actn1 – Actinin, alpha 1, Danio rerio

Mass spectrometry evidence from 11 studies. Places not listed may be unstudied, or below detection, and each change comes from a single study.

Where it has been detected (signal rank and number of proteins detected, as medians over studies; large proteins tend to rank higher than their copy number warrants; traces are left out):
* testis	#91 of 1100 (1 study)
* embryo	#310 of 7700 (1 study)
* atrium	#290 of 5300 (1 study)
* liver	#290 of 3000 (2 studies, 160 to 420)
* ventricle	#390 of 5000 (1 study)
* sperm	#580 of 4700 (1 study)
* larval trunk	#720 of 5700 (1 study)
* eye	#660 of 2700 (1 study)
* gastrointestinal tract	#550 of 1700 (1 study)
* larva	#1100 of 6000 (1 study)
* endothelial cells	#930 of 2000 (1 study)
* heart	#760 of 1200 (1 study)